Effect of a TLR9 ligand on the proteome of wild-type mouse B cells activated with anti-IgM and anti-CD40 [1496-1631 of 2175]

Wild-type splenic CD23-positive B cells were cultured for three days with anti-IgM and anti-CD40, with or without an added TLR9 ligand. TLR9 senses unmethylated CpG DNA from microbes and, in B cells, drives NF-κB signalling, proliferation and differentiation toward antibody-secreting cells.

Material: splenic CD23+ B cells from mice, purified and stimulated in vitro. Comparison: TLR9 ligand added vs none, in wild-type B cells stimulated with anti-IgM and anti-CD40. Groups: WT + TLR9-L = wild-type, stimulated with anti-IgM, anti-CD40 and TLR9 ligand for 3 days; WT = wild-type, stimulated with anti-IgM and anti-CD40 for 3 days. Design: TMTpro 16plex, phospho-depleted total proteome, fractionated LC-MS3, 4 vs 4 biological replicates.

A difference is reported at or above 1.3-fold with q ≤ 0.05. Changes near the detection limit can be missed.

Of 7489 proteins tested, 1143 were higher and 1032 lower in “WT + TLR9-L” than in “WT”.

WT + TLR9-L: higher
Itgb1bp1 [O35671]  1.4x, 4/4 agree
Rpl28 [Q5M9N5]  1.4x, 4/4 agree
Tmem9b [Q9JJR8]  1.4x, 4/4 agree
Kif3a [P28741]  1.4x, 4/4 agree
Rlig1 [Q8BHN7]  1.4x, 4/4 agree
Mtres1 [Q9CQF4]  1.4x, 4/4 agree
Ralgapa2 [A0A2I3BPN8]  1.4x, 4/4 agree
Psmd8 [Q9CX56]  1.4x, 4/4 agree
Sdad1 [A0A0J9YV20]  1.4x, 4/4 agree
Ogfod1 [Q3U0K8]  1.4x, 4/4 agree
Fxr1 [Q61584]  1.4x, 4/4 agree
Mfap3 [Q922T2]  1.4x, 4/4 agree
P06330 – Ig heavy chain V region AC38 205.12  1.4x, 4/4 agree
Usp42 [B2RQC2]  1.4x, 4/4 agree
Noc4l [Q8BHY2]  1.4x, 4/4 agree
Suv39h2 [Q9EQQ0]  1.4x, 4/4 agree
Stx2 [Q3TN38]  1.4x, 4/4 agree
Sod1 [P08228]  1.4x, 4/4 agree
Aldh3b1 [Q3TX25]  1.4x, 4/4 agree
Cd38 [P56528]  1.4x, 4/4 agree
Cyth2 [Q99KH2]  1.4x, 4/4 agree
Traf1 [P39428]  1.4x, 4/4 agree
Cmpk1 [Q9DBP5]  1.4x, 4/4 agree
Atp6v0a2 [P15920]  1.4x, 4/4 agree
Ammecr1 [Q9JHT5]  1.4x, 4/4 agree
Myadm [A0A0N4SW94]  1.4x, 4/4 agree
Lyrm9 [E9PX24]  1.4x, 4/4 agree
Dlat [Q8BMF4]  1.4x, 4/4 agree
Usp47 [A0A1L1SV73]  1.4x, 4/4 agree
Epb41 [A2A841]  1.4x, 4/4 agree
Srp19 [Q9D104]  1.4x, 4/4 agree
Osgepl1 [Q6PEB4]  1.4x, 4/4 agree
Trit1 [Q80UN9]  1.4x, 4/4 agree
Cmss1 [Q9CZT6]  1.4x, 4/4 agree
Stat5b [P42232]  1.4x, 4/4 agree
Pde3b [E9QLQ3]  1.4x, 4/4 agree
Wdr11 [G5E8J3]  1.4x, 4/4 agree
Ecpas [Q6PDI5]  1.4x, 4/4 agree
Cul4a [Q3TCH7]  1.4x, 4/4 agree
Nol6 [Q8R5K4]  1.4x, 4/4 agree
Pgam5 [Q8BX10]  1.4x, 4/4 agree
Mapk8 [A6P3E4]  1.4x, 4/4 agree
Echdc1 [Q9D9V3]  1.4x, 4/4 agree
Cbr1 [B2RXY7]  1.4x, 4/4 agree
Rpusd3 [Q14AI6]  1.4x, 4/4 agree
Cul2 [Q571A2]  1.4x, 4/4 agree
Dlg3 [A2BEF2]  1.4x, 4/4 agree
Casp3 [P70677]  1.4x, 4/4 agree
Igsf8 [G3UYZ1]  1.4x, 4/4 agree
Tpm4 [Q6IRU2]  1.4x, 4/4 agree
Bysl [O54825]  1.4x, 4/4 agree
Dcaf17 [Z4YK64]  1.4x, 4/4 agree
Mvb12a [Q78HU3]  1.4x, 4/4 agree
Plod3 [Q9R0E1]  1.4x, 4/4 agree
Tm7sf2 [Q91WJ6]  1.4x, 4/4 agree
Laptm5 [Q3UD11]  1.4x, 4/4 agree
Plekha2 [Q9ERS5]  1.4x, 4/4 agree
Rps11 [Q3UC02]  1.4x, 4/4 agree
Pecam1 [Q8CAW4]  1.4x, 4/4 agree
Nek6 [A2ATN9]  1.4x, 4/4 agree
Atg10 [A0A0R4J029]  1.4x, 4/4 agree
Clcn5 [Q9WVD4]  1.4x, 4/4 agree
Psmd14 [O35593]  1.4x, 4/4 agree
Baz1a [G3UWZ0]  1.4x, 4/4 agree
Kti12 [Q9D1R2]  1.4x, 4/4 agree
Srm [Q64674]  1.4x, 4/4 agree
Atad1 [Q9D5T0]  1.4x, 4/4 agree
Mlx [A2BFB0]  1.4x, 4/4 agree

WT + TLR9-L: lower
Nrm [Q8VC65]  1.4x, 4/4 agree
Lrrc20 [Q8CI70]  1.4x, 4/4 agree
Plekhg2 [G5E8T4]  1.4x, 4/4 agree
Tonsl [G3UW83]  1.4x, 4/4 agree
Fam151b [D3YUE4]  1.4x, 4/4 agree
Cenpk [A0A0R4J037]  1.4x, 4/4 agree
Gba1 [P17439]  1.4x, 4/4 agree
Fbxo28 [Q8BIG4]  1.4x, 4/4 agree
Fan1 [Q69ZT1]  1.4x, 4/4 agree
Septin1 [P42209]  1.4x, 4/4 agree
Pdlim2 [Q8R1G6]  1.4x, 4/4 agree
Snx12 [Q3TGS7]  1.4x, 4/4 agree
Zfp217 [Q3U0X6]  1.4x, 4/4 agree
Cyp20a1 [Q8BKE6]  1.4x, 4/4 agree
Cc2d1b [Q8BRN9]  1.4x, 4/4 agree
Phax [G5E8V8]  1.4x, 4/4 agree
Naf1 [E9QJT2]  1.4x, 4/4 agree
Tbc1d20 [Q3TFW3]  1.4x, 4/4 agree
Ifi35 [Q9D8C4]  1.4x, 4/4 agree
Optn [Q8K3K8]  1.4x, 4/4 agree
Zswim8 [B7ZWK9]  1.4x, 4/4 agree
Ccdc174 [A0A0R4J0L8]  1.4x, 4/4 agree
Dtnbp1 [Q91WZ8]  1.4x, 4/4 agree
Zhx3 [Q3UPQ8]  1.4x, 4/4 agree
Rnaseh2b [Q80ZV0]  1.4x, 4/4 agree
Nmi [O35309]  1.4x, 4/4 agree
Tmem120a [Q8C1E7]  1.4x, 4/4 agree
Slain1 [Q68FF7]  1.4x, 4/4 agree
Rps21 [Q9CQR2]  1.4x, 4/4 agree
Patj [A0A571BEG7]  1.4x, 4/4 agree
Uap1 [Q91YN5]  1.4x, 4/4 agree
Afmid [Q8K4H1]  1.4x, 4/4 agree
Gm20379 [A0A087WR34]  1.4x, 4/4 agree
Lemd3 [E9QP59]  1.4x, 4/4 agree
Cars2 [Q8BYM8]  1.4x, 4/4 agree
Rps6ka1 [F6Q8A4]  1.4x, 4/4 agree
Nepro [Q8R2U2]  1.4x, 4/4 agree
Rnaseh2c [Q9CQ18]  1.4x, 4/4 agree
Brd8 [Q8R3B7]  1.4x, 4/4 agree
Xiap [Q60989]  1.4x, 4/4 agree
Selenoi [Q80TA1]  1.4x, 4/4 agree
D17H6S53E [B2RS43]  1.4x, 4/4 agree
Tmem43 [Q9DBS1]  1.4x, 4/4 agree
Akt2 [Q3TY95]  1.4x, 4/4 agree
Cdk5rap2 [Q0VGR5]  1.4x, 4/4 agree
Eogt [Q8BYW9]  1.4x, 4/4 agree
Ndufb6 [A2AP31]  1.4x, 4/4 agree
Bles03 [Q8VD62]  1.4x, 4/4 agree
Tfe3 [A2AEW0]  1.4x, 4/4 agree
Poc1a [Q8JZX3]  1.4x, 4/4 agree
Hsh2d [Q6VYH9]  1.4x, 4/4 agree
Cc2d1a [Q8K1A6]  1.4x, 4/4 agree
Lsm11 [Q5SUH5]  1.4x, 4/4 agree
Rapgef1 [Q91ZZ2]  1.4x, 4/4 agree
Septin7 [O55131]  1.4x, 4/4 agree
Slc9a6 [Q80U52]  1.4x, 4/4 agree
Hsd17b11 [Q9EQ06]  1.4x, 4/4 agree
Q8R3Y5 – Uncharacterized protein C19orf47 homolog  1.4x, 4/4 agree
Fanci [Q8K368]  1.4x, 4/4 agree
Hp1bp3 [Q3TEA8]  1.4x, 4/4 agree
Ppp4r3b [Q922R5]  1.4x, 4/4 agree
Entpd7 [Q3TCT4]  1.4x, 4/4 agree
Atp5mk [Q78IK2]  1.4x, 4/4 agree
Nucks1 [Q80XU3]  1.4x, 4/4 agree
Slc38a10 [J3QNE8]  1.4x, 4/4 agree
Sptlc1 [Q8C295]  1.4x, 4/4 agree
Psme3ip1 [Q91WE2]  1.4x, 4/4 agree
Pola1 [P33609]  1.4x, 4/4 agree